Drosophila melanogaster Dmel\CG16756 lysozyme

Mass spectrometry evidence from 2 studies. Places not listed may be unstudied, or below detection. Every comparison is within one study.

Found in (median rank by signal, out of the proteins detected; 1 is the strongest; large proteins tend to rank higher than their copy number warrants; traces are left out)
* larva  rank 1400 of 5000 (1 study)
* prepupa  rank 3300 of 6900 (1 study)

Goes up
* indirect flight muscles of adult Drosophila melanogaster; salm knockdown vs wild type: 7.1x (n=2)